Title: Candida albicans DPM1 Dolichol-phosphate mannosyltransferase subunit 1

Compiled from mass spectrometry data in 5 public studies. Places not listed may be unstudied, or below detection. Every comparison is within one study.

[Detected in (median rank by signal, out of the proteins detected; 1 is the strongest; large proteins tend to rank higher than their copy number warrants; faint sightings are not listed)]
- cultured cells: no. 750 of 3600 (3 studies, 730 to 770)
- bone marrow-derived macrophages (Mus musculus with Candida albicans): no. 1400 of 9300 (1 study)

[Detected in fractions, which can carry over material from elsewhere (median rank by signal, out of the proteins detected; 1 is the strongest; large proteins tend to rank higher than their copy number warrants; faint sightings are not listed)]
- cultured cells, mitochondria: no. 370 of 2000 (1 study)

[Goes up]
- Lee medium vs YNB minimal medium, in Candida albicans SC5314 cells: 2.3x (n=4)
- Spider medium vs YNB minimal medium, in Candida albicans SC5314 cells: 2x (n=4)